## FAM76B, Protein FAM76B, Homo sapiens [Q5HYJ3]

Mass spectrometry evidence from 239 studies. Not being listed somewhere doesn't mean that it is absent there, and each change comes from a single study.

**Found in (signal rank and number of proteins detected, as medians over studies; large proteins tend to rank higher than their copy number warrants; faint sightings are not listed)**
cultured cancer cells [no. 2100 of 8300 (1 study)]
SK-N-BE(2) cells [no. 2100 of 7600 (1 study)]
iPSC-derived neural cells [no. 2300 of 8300 (1 study)]
neurons [no. 2100 of 5800 (1 study)]
NALM-6 cells [no. 2700 of 8100 (1 study)]
CD8+ CAR-T cells [no. 2500 of 6400 (1 study)]
CD34+ hematopoietic stem/progenitor cells [no. 2700 of 7000 (1 study)]
double-positive cells [no. 2500 of 5800 (1 study)]
MOLT-4 cells [no. 2500 of 5600 (2 studies, 2400 to 2600)]
Merkel cell carcinoma xenograft tumor (Homo sapiens with Mus musculus) [no. 3600 of 11000 (1 study)]
OCI-Ly1 cells [no. 3100 of 7900 (1 study)]
HaCaT cells (Homo sapiens with Human alphaherpesvirus 1) [no. 2700 of 5800 (1 study)]
mobilized peripheral blood CD34+ cells [no. 3400 of 8300 (1 study)]
KG-1a cells [no. 2900 of 6000 (1 study)]
OVCAR-8 cells [no. 3100 of 6600 (1 study)]
SEM cells [no. 3400 of 8100 (1 study)]
OCI-AML3 cells [no. 2500 of 4300 (1 study)]
SCaBER cells [no. 2800 of 5400 (1 study)]
RKO cells [no. 3200 of 7000 (1 study)]
MAST109 cells [no. 3600 of 8700 (1 study)]
SNU-C5 cells (Homo sapiens with Escherichia coli) [no. 3700 of 9100 (1 study)]
Caco-2 cells [no. 3000 of 5800 (2 studies, 2800 to 3100)]
Calu-3 cells (Homo sapiens with Severe acute respiratory syndrome coronavirus 2) [no. 3400 of 7400 (1 study)]
HEK293T cells (Homo sapiens with Severe acute respiratory syndrome coronavirus 2) [no. 2900 of 5200 (1 study)]
iPSC-derived cardiomyocytes [no. 3700 of 8600 (2 studies, 2100 to 5300)]
RC-K8 cells [no. 3600 of 7800 (1 study)]
Mast97 cells [no. 3800 of 8700 (1 study)]
SNU-C5 cells [no. 3600 of 8000 (1 study)]
Caco-2 cells (Homo sapiens with Severe acute respiratory syndrome coronavirus 2) [no. 3200 of 6100 (2 studies, 3100 to 3300)]
SW620 cells [no. 3600 of 7900 (1 study)]
CD4+ T cells [no. 3600 of 7700 (2 studies, 3100 to 4000)]
Calu-3 cells [no. 3500 of 7400 (1 study)]
KCNR cells [no. 3800 of 8700 (1 study)]
CHME3 cells [no. 2500 of 3800 (1 study)]
KBM-7 cells [no. 3600 of 7500 (1 study)]
NCI-H929 cells [no. 3800 of 8500 (1 study)]
SUM159PT cells [no. 3300 of 6400 (1 study)]
VCaP cells [no. 3300 of 6300 (2 studies, 2800 to 3800)]
NB4 cells [no. 3200 of 6000 (1 study)]
leukemic stem/progenitor cells [no. 3700 of 7800 (1 study)]
U1 cells (Homo sapiens with Human immunodeficiency virus 1) [no. 3400 of 6400 (1 study)]
SH-SY5Y cells [no. 3600 of 7500 (9 studies, middle half 3200 to 4500)]
Jurkat cells [no. 3400 of 6700 (8 studies, middle half 2400 to 3700)]
iPSC-derived microglia [no. 3400 of 6700 (2 studies, 3100 to 3800)]
LM2 cells [no. 3600 of 7100 (1 study)]
THP-1 cells [no. 3400 of 6200 (4 studies, 2500 to 4100)]
neutrophils [no. 3100 of 5000 (1 study)]
HT-29 cells [no. 4000 of 8300 (2 studies, 2500 to 5500)]
HMy2.C1R cells [no. 3900 of 7700 (1 study)]
midbrain organoids [no. 3500 of 6300 (1 study)]
lymphoma cell lines [no. 4300 of 9100 (1 study)]
U937 cells [no. 3700 of 6800 (2 studies, 3400 to 4000)]
MFM223 and MDA-MB-231 cells [no. 3800 of 6900 (1 study)]
A549-ACE2 cells [no. 3600 of 6300 (1 study)]
KM12L4a cells [no. 3400 of 5600 (1 study)]
A549-ACE2 cells (Homo sapiens with Severe acute respiratory syndrome coronavirus 2) [no. 3600 of 6300 (1 study)]
induced neurons [no. 4000 of 7800 (2 studies, 2900 to 5200)]
ME-1 cells [no. 3500 of 5800 (1 study)]
embryonic stem cells [no. 4400 of 9300 (2 studies, 4400 to 4500)]
RCC4 cells [no. 3700 of 6300 (1 study)]
NB1 cells [no. 4200 of 8300 (2 studies, 2500 to 5900)]
SW480 cells [no. 4100 of 7900 (1 study)]
ovarian clear cell carcinoma cells [no. 3600 of 6100 (1 study)]
telencephalic organoids [no. 3600 of 5900 (1 study)]
mesenchymal stem cells [no. 4100 of 7500 (1 study)]
HLE-B3 cells [no. 3200 of 4600 (1 study)]
Flp-In T-REx 293 cells [no. 4300 of 8300 (1 study)]
MDA-MB-231 cells [no. 3700 of 6300 (10 studies, middle half 3100 to 4500)]
HEK293T cells [no. 4100 of 7400 (10 studies, middle half 3200 to 4600)]
JeKo-1 cells [no. 3500 of 5500 (1 study)]
HAP1 cells [no. 4100 of 7400 (6 studies, 3700 to 5400)]
ML-2 cells [no. 3600 of 5800 (1 study)]
H441 cells [no. 4200 of 7600 (1 study)]
iPSC-derived neuronal cells [no. 4200 of 7600 (1 study)]
Kasumi-1 cells [no. 3500 of 5200 (2 studies, 2800 to 4100)]
AML blasts [no. 3700 of 5800 (2 studies, 3500 to 3800)]
renal proximal tubular epithelial cells [no. 4200 of 7500 (1 study)]
GP2d cells [no. 4000 of 6700 (1 study)]
luminal progenitor cells [no. 3700 of 5800 (1 study)]
neural progenitor cells [no. 4000 of 6700 (2 studies, 3200 to 4800)]
soleus muscle [no. 3700 of 5800 (1 study)]
SET-2 cells [no. 3800 of 5900 (1 study)]
KG-1 cells [no. 3800 of 6000 (1 study)]
EOL-1 cells [no. 3800 of 5900 (1 study)]
U2OS cells [no. 4300 of 7600 (3 studies, 4100 to 6000)]
renal proximal tubular epithelial cells (Homo sapiens with BK polyomavirus) [no. 4300 of 7500 (1 study)]
Mono-Mac-6 cells [no. 3900 of 6000 (1 study)]
HFFF2 cells (Homo sapiens with Human betaherpesvirus 5) [no. 4200 of 6800 (1 study)]
ARPE-19 cells [no. 4600 of 8300 (1 study)]
OCI-AML2 cells [no. 3900 of 6100 (1 study)]
BT-20 cells [no. 4500 of 8100 (1 study)]
THP-1 macrophages [no. 3900 of 6000 (2 studies, 3400 to 4500)]
UT-7 cells [no. 3900 of 5900 (1 study)]
HFFF-TERT fibroblasts (Homo sapiens with Vaccinia virus) [no. 4300 of 7200 (1 study)]
iPSC-derived macrophages [no. 4900 of 9100 (1 study)]
HFFF-TERT fibroblasts (Homo sapiens with human cytomegalovirus) [no. 4400 of 7300 (1 study)]
HCT116 cells [no. 4700 of 8500 (6 studies, 4000 to 5800)]
HFFF-TERT fibroblasts [no. 4300 of 7000 (1 study)]
cervical squamous cell carcinoma cells [no. 4100 of 6300 (1 study)]
MEL202 R625G-DEG cells [no. 4600 of 7900 (1 study)]
embryoid bodies [no. 4400 of 7200 (1 study)]
HT-1080 cells [no. 4800 of 8500 (2 studies, 3900 to 5700)]
HMC3 cells [no. 4700 of 8100 (2 studies, 3900 to 5500)]
gastric cancer cell lines [no. 4500 of 7500 (1 study)]
HEL92.1.7 cells [no. 4000 of 5800 (1 study)]
HFFF-TERT fibroblasts (Homo sapiens with Human betaherpesvirus 5) [no. 4600 of 7800 (1 study)]
BT-549 cells [no. 4500 of 7500 (1 study)]
medulloblastoma [no. 4500 of 7200 (1 study)]
fibroblasts (Homo sapiens with human cytomegalovirus) [no. 4300 of 6600 (1 study)]
MM.1S cells [no. 4400 of 7000 (3 studies, 2800 to 4500)]
RS4;11 cells [no. 4000 of 5800 (1 study)]
urothelial cells (Homo sapiens with BK polyomavirus) [no. 4700 of 7500 (1 study)]
mesangial cells [no. 4400 of 6800 (1 study)]
BE(2)-C cells [no. 4600 of 7400 (1 study)]
JJN-3 cells [no. 5000 of 8400 (1 study)]
THP-1 macrophages (Homo sapiens with Vaccinia virus) [no. 4600 of 7200 (1 study)]
HEK293 cells [no. 4600 of 7100 (8 studies, middle half 3900 to 5000)]
urothelial cells [no. 4700 of 7500 (1 study)]
Ramos cells [no. 4500 of 6800 (1 study)]
Ishikawa cells [no. 4500 of 6800 (1 study)]
PANC-1 cells [no. 4900 of 8200 (2 studies, 4600 to 5300)]
HaCaT cells [no. 4800 of 7700 (2 studies, 3000 to 6500)]
DAOY cells [no. 4600 of 7000 (1 study)]
PC-3 cells [no. 5200 of 9000 (1 study)]
peripheral blood mononuclear cells [no. 4300 of 6100 (2 studies, 4100 to 4400)]
GSC456 glioblastoma stem cells [no. 4600 of 7000 (1 study)]
MD55A3 cells [no. 4800 of 7700 (1 study)]
K029A cells [no. 4500 of 6600 (1 study)]
prostate cancer cells [no. 5400 of 9600 (1 study)]
WM239A cells [no. 4700 of 7200 (1 study)]
foreskin fibroblasts [no. 5200 of 9000 (1 study)]
induced pluripotent stem cells [no. 5000 of 7900 (4 studies, 4600 to 6700)]
K562 cells [no. 4700 of 7200 (8 studies, middle half 3900 to 4800)]
A549 cells (Homo sapiens with Influenza A virus) [no. 5200 of 8800 (2 studies, 5000 to 5500)]
OPM-2 cells [no. 5100 of 8100 (1 study)]
KM12 cells [no. 4600 of 6700 (1 study)]
MV4-11 cells [no. 4800 of 7000 (4 studies, 2100 to 6200)]
liver sinusoidal endothelial cells [no. 4700 of 6800 (1 study)]
T-REx-293 cells [no. 5400 of 8900 (1 study)]
A549 cells [no. 4900 of 7400 (7 studies, 2800 to 6300)]
KM12C cells [no. 4700 of 6800 (1 study)]
TEX cells [no. 4700 of 6800 (1 study)]
EBC-1 cells [no. 4800 of 7100 (1 study)]
HepG2 cells [no. 4900 of 7300 (3 studies, 3400 to 6500)]
MCF-7 cells [no. 5200 of 7900 (4 studies, 3500 to 5400)]
293T cells (Homo sapiens with Severe acute respiratory syndrome coronavirus 2) [no. 5100 of 7600 (1 study)]
Ewing sarcoma cells [no. 5000 of 7300 (1 study)]
iPSC-derived neurons [no. 5300 of 8200 (2 studies, 4800 to 5800)]
kidney tubular epithelial cells [no. 5700 of 9200 (1 study)]
MEG-01 cells [no. 5100 of 7400 (1 study)]
LS180 cells [no. 6200 of 11000 (1 study)]
293T cells [no. 5200 of 7600 (1 study)]
A375 cells [no. 5300 of 8000 (5 studies, 3400 to 5600)]
iPSC-derived astrocytes (Homo sapiens with JC polyomavirus) [no. 5200 of 7600 (1 study)]
LS1034 cells [no. 5300 of 7900 (1 study)]
Huh7 cells (Homo sapiens with Severe acute respiratory syndrome coronavirus 2) [no. 5200 of 7600 (1 study)]
PSN1 cells [no. 5800 of 8900 (1 study)]
LP-1 cells [no. 5600 of 8100 (1 study)]
trophectoderm-like cells [no. 5900 of 8600 (1 study)]
SK-MEL-28 cells [no. 6600 of 11000 (1 study)]
Huh7 cells [no. 6200 of 9200 (2 studies, 5200 to 7300)]
MDA-MB-468 cells [no. 6900 of 11000 (1 study)]
1321N1 cells [no. 7400 of 11000 (1 study)]

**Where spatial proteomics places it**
nucleus [U2OS cells, NCI-H1568 cells, NCI-H1975 cells, NCI-H2009 cells, NCI-H727 cells, Flp-In 293 cells, HEK293 cells]
nucleosol [HCC827 cells, MCF7 cells, NCI-H322 cells]

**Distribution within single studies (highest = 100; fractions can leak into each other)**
HCC1187 cells 100, HCC1569 cells 84, HCC1954 cells 67, LCC2 cells 60, down to HCC1937 cells 50
KG-1a cells 100, NB4 cells 80, ME-1 cells 67, ML-2 cells 63, down to SKM-1 cells 28
Jurkat cells 100, CAL-33 cells 42, HEK293T cells 34, SK-N-AS cells 22
fractions of neural stem cells: nucleus 100, whole 45, cytosol 43

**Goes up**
22Rv1 prostate cancer cells vs benign RWPE-1 cells, both in MEM — human 22Rv1 prostate cancer cells vs human RWPE-1 benign prostate epithelial cells — 1.8× (n=3)
TGS1 knockdown vs control shRNA — human acute myeloid leukaemia cells — 1.5× (n=3)
Ngn2-induced neurons (18 days) vs hiPSCs — human hiPSC-derived Ngn2-induced neurons vs human hiPSCs — 2.7× (n=2)
day 6 vs day 0 of neuronal differentiation — H9 human embryonic stem cells differentiating into induced neurons by NGN2 induction — 1.8× (n=2)
day 10 of neuronal differentiation vs undifferentiated iPSCs — human KOLF2.1J iPSCs differentiated into neurons in culture — 1.5× (n=5)
day 14 of neuronal differentiation vs undifferentiated iPSCs — human KOLF2.1J iPSCs differentiated into neurons in culture — 1.6× (n=5)
day 4 of differentiation vs day 0 iPSCs — human Ff-I01 iPSCs differentiated into hepatocyte-like cells in 2D culture — 1.7× (n=2)
day 7 of differentiation vs day 0 iPSCs — human Ff-I01 iPSCs differentiated into hepatocyte-like cells in 2D culture — 1.9× (n=3)
day 9 of differentiation vs day 0 iPSCs — human Ff-I01 iPSCs differentiated into hepatocyte-like cells in 2D culture — 1.7× (n=3)
day 11 of differentiation vs day 0 iPSCs — human Ff-I01 iPSCs differentiated into hepatocyte-like cells in 2D culture — 1.5× (n=3)
day 15 of differentiation vs day 0, wild type — human LUHMES cells differentiated towards neurons in culture — 2.4× (n=3)
lung tumor vs normal tumor-adjacent tissue — lung tissue of non-small cell lung cancer patients — 1.5× (n=25)
large cell neuroendocrine carcinoma vs adenocarcinoma — early-stage non-small cell lung cancer tumours — 1.7× (n=10)
M1 polarization (LPS + IFN-gamma) vs M2 polarization (IL-4 + IL-13) — in vitro polarized macrophages derived from blood monocytes of healthy donors — quantified only in M1 macrophages (n=3)
5 uM brequinar (7 days) vs DMSO — human PaTu-8902 pancreatic cancer cells — 1.5× (n=3)
5 uM brequinar (24 h) vs DMSO — human PaTu-8988T pancreatic cancer cells — 1.6× (n=3)
differentiated vs undifferentiated, wild type — human SH-SY5Y neuroblastoma cells — 1.6× (n=3)
FT671 vs DMSO, undifferentiated — human SH-SY5Y neuroblastoma cells — quantified only in Undiff FT671 (n=3)
4 days vs 0 min of differentiation — human pluripotent stem cells differentiating into cerebral organoids — 1.3× (n=4)
SW620 vs SW480 cells — human SW620 colorectal adenocarcinoma cells vs human SW480 colorectal adenocarcinoma cells — 1.4× (n=3)
DON plus prostratin vs untreated — human U1 promonocytic cells latently infected with HIV-1 — 1.4× (n=3)
DON vs untreated — human U937 promonocytic cells — 1.3× (n=3)

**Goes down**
bleomycin (60 ug/mL, 72 h) vs DMSO control — human A549 lung adenocarcinoma cells — 2.2× (n=5)
EBV infection (4 days) vs uninfected — primary B cells isolated from human peripheral blood and cultured — 1.5× (n=3)
EBV infection (7 days) vs uninfected — primary B cells isolated from human peripheral blood and cultured — 1.6× (n=3)
EBV infection (14 days) vs uninfected — primary B cells isolated from human peripheral blood and cultured — 1.8× (n=3)
EBV infection (28 days) vs uninfected — primary B cells isolated from human peripheral blood and cultured — 1.9× (n=3)
gefitinib-resistant HCC827/GR vs parental HCC827 — human HCC827 lung adenocarcinoma cells — 1.9× (n=3)
MARCHF6 knockout vs non-targeting control — human HEK293T cells — 1.3× (n=3)
diclofenac vs DMSO vehicle — human HepG2 hepatoma cells — 1.6× (n=3)
serum starvation (0.01% FBS, 1 day) vs complete medium — proliferative early-passage human IMR90 lung fibroblasts — 1.7× (n=3)
replicative senescence vs proliferative cells — human IMR90 lung fibroblasts — 1.7× (n=4)
induced hepatocytes vs iPSCs, both control — induced hepatocytes differentiated from human iPSCs in culture vs human induced pluripotent stem cells — 2.4× (n=5)
day 2 vs day 0 of neuronal differentiation — H9 human embryonic stem cells differentiating into induced neurons by NGN2 induction — 1.6× (n=2)
day 8 vs day 0 of neuronal differentiation — H9 human embryonic stem cells differentiating into induced neurons by NGN2 induction — 3.1× (n=2)
day 10 vs day 0 of neuronal differentiation — H9 human embryonic stem cells differentiating into induced neurons by NGN2 induction — 3.4× (n=2)
day 12 vs day 0 of neuronal differentiation — H9 human embryonic stem cells differentiating into induced neurons by NGN2 induction — 1.7× (n=2)
day 60 vs day 5 of maturation, wild type — human iPSC-derived cardiomyocytes — 6.7× (n=3)
day 60 vs day 5 of maturation, cTnC D65A mutant — human iPSC-derived cardiomyocytes — 3.3× (n=3)
10 nM R1881 vs ethanol vehicle — human LNCaP cells grown in charcoal-stripped serum medium — 1.9× (n=3)
palbociclib (7 days) vs DMSO, in serum-containing medium — human MDA-MB-231 breast cancer cells — 2.4× (n=2)
palbociclib (7 days) vs DMSO, serum-free medium for the last 24 h — human MDA-MB-231 breast cancer cells — 2.6× (n=3)
wheldone (1 µM, 24 h) vs DMSO — human OVCAR3 ovarian cancer cells — 1.6× (n=3)
day 8 vs day 0 of neuronal induction, 2D culture — human ReNcell neural stem cells differentiated into neurons — 1.5× (n=2)
day 18 vs day 0 of neuronal induction, 2D culture — human ReNcell neural stem cells differentiated into neurons — 1.8× (n=2)
day 18 vs day 0 of neuronal induction, 3D culture — human ReNcell neural stem cells differentiated into neurons — 1.3× (n=2)
KSFM vs MEM culture medium in RWPE-1 cells — human RWPE-1 benign prostate epithelial cells — 1.8× (n=3)
differentiation for 10 days vs undifferentiated, wild type — human SH-SY5Y neuroblastoma cells — 1.6× (n=3)

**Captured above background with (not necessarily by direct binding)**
AMANZI G RNA pull-down vs sense control RNA pull-down — RNA pull-downs from nuclear extract of human cultured cells — 2.1× (n=3)
EYA4-APEX vs cytosolic APEX — APEX proximity-labelling streptavidin pull-downs from human HEK293 cells expressing mu-opioid receptor — 8.1× (n=3)
PPP1CA-FLAG pull-down (URI1 siRNA) vs empty FLAG vector — anti-FLAG pull-downs from human HEK293T cells — 3× (n=3)
FLAG-TTC30B pull-down vs untagged Cas9 control pull-down — anti-FLAG pull-downs from human HEK293T cells — 2.6× (n=6)
FLAG-TTC30B pull-down vs untagged control — anti-FLAG pull-downs from human HEK293T cells, serum starved for 16 h — 2.7× (n=6)
poly(I:C) vs poly(C) — nucleic acid affinity pull-downs from lysates of human THP-1 cells — 7× (n=4)

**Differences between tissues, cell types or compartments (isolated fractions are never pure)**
nucleus vs cytosol, resting cells — Homo sapiens CD4+ T cells — 3.9× higher (n=3)
foreskin fibroblasts vs H9 embryonic stem cells — Homo sapiens — 1.4× lower (n=3)
foreskin fibroblasts vs HS980 embryonic stem cells — Homo sapiens — 1.7× lower (n=3)
microsomes vs cell lysate — human HEK293T cells expressing cleavable epitope-tagged REEP5 — 1.9× lower (n=3)
microsomes vs cell lysate — human HEK293T cells expressing cleavable epitope-tagged SEC61b — 1.8× lower (n=3)
neurites vs somata, wild-type ZNF804A — Homo sapiens iPSC-derived cortical neurons — 1.9× higher (n=5)
nucleus vs whole cell input — human neural stem cells — 2.1× higher (n=4)
nucleus vs cytosol — human neural stem cells — 2.3× higher (n=4)
hSYN1::dTomato+ neurons vs SOX2::EGFP+ progenitors at day 40 — Homo sapiens — 1.6× higher (n=3)
hSYN1::dTomato+ neurons vs SOX2::EGFP+ progenitors at day 90 — Homo sapiens — 1.3× higher (n=3)
hSYN1::dTomato+ neurons vs SOX2::EGFP+ progenitors at day 120 — Homo sapiens — 1.4× higher (n=3)
RKO cells vs iPSCs — Homo sapiens — 1.5× lower (n=3)

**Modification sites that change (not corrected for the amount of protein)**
S193 phosphorylation (Q5HYJ3): USP7 inhibitor (4 h) vs untreated — human retinal pigment epithelial cells — 1.4× lower (n=2)
S193 phosphorylation (Q5HYJ3): okadaic acid vs untreated — human retinal pigment epithelial cells — 1.5× lower (n=3)
S193 phosphorylation (Q5HYJ3): DYRK1B-SFB overexpression (doxycycline, 36 h) vs DYRK1B control line — human RPE1 epithelial cells — 1.4× lower (n=2)
S193 phosphorylation (Q5HYJ3): differentiated adipocytes (solvent) vs preadipocytes — differentiated human SGBS adipocytes at day 12 vs human SGBS preadipocytes — 3.8× lower (n=4)
S227 phosphorylation (Q5HYJ3): 30 min anti-IgM stimulation vs unstimulated, both with DMSO solvent — human BL-2 Burkitt lymphoma cells — 1.7× higher (n=2)
S227 phosphorylation (Q5HYJ3): Prostetin (250 nM, 1 h) vs DMSO, both stimulated with bFGF — human D425 medulloblastoma cells — 2.3× lower (n=3)
S338 phosphorylation (Q5HYJ3): vvDD-IL2 vaccinia virus infection vs mock — human PANC-1 pancreatic carcinoma cells — 1.5× lower (n=4)
T215 phosphorylation (Q5HYJ3): 30 min anti-IgM stimulation vs unstimulated, both with DMSO solvent — human BL-2 Burkitt lymphoma cells — 2.1× lower (n=2)
T215 phosphorylation (Q5HYJ3): MRTX1257 (24 h) vs DMSO — human NCI-H358 lung cancer cells — 2.1× lower (n=4)
T215 phosphorylation (Q5HYJ3): MRTX1257 (24 h) vs DMSO — human MIA PaCa-2 pancreatic cancer cells — 2.2× lower (n=4)
T215 phosphorylation (Q5HYJ3): vvDD-IL2 vaccinia virus infection vs mock — human PANC-1 pancreatic carcinoma cells — 1.6× lower (n=4)
T215 phosphorylation (Q5HYJ3): DYRK1B-SFB overexpression (doxycycline, 36 h) vs DYRK1B control line — human RPE1 epithelial cells — 5× lower (n=2)
T215 phosphorylation (Q5HYJ3): DYRK1A(WT)-SFB overexpression vs parental — human RPE-1 retinal pigment epithelial cells — 5× lower (n=4)
T215 phosphorylation (Q5HYJ3): kinase-dead DYRK1A(K188R)-SFB vs wild-type DYRK1A-SFB overexpression — human RPE-1 retinal pigment epithelial cells — 5× higher (n=4)
T215 phosphorylation (Q5HYJ3): 4 days vs 0 min of differentiation — human pluripotent stem cells differentiating into cerebral organoids — 1.3× lower (n=4)
T215 phosphorylation (Q5HYJ3): 8 days vs 0 min of differentiation — human pluripotent stem cells differentiating into cerebral organoids — 1.5× lower (n=4)